# Galactose versus glucose as sole sugar in Mycobacterium tuberculosis-infected mouse bone marrow-derived macrophages

Macrophages differentiated from C57BL/6 mouse bone marrow were infected with Mycobacterium tuberculosis. They were then grown for 24 hours in medium containing either glucose or galactose as the only sugar. Galactose enters glycolysis via the Leloir pathway more slowly, so cells on galactose depend more on mitochondrial respiration. The comparison tests how a shift away from glycolysis changes the infected macrophage's sugar-phosphate pools.

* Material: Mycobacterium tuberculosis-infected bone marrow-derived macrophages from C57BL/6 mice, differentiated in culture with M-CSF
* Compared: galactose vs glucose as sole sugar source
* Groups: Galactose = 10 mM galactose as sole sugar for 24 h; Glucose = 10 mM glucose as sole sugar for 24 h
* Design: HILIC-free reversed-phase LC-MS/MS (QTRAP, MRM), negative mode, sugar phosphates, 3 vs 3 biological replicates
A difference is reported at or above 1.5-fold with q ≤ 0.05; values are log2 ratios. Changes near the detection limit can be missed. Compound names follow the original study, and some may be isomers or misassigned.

Of 10 compounds tested, 2 were higher and 7 lower in “Galactose” than in “Glucose”.

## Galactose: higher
* 6-Phosphogluconic acid; +3.9, q=0.0003
* Glucose 6-phosphate; +2.9, q=0.0003

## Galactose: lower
* Glyceraldehyde 3-phosphate; -2.0, q=0.004
* 3-Phosphoglyceric acid; -2.0, q=0.003
* Fructose 1,6-bisphosphate; -1.5, q=0.003
* Phosphoenolpyruvic acid; -1.5, q=0.01
* Sedoheptulose 7-phosphate; -1.0, q=0.007
* UDP-Glucose; -0.9, q=0.007
* Ribose 5-phosphate; -0.7, q=0.03

With galactose, glycolytic intermediates downstream of glucose 6-phosphate fall, including fructose 1,6-bisphosphate, glyceraldehyde 3-phosphate, 3-phosphoglycerate and phosphoenolpyruvate, consistent with reduced glycolytic flux. Glucose 6-phosphate and the oxidative pentose phosphate product 6-phosphogluconate rise sharply. Galactose 1-phosphate has the same mass as glucose 6-phosphate and may contribute to the rise attributed to glucose 6-phosphate.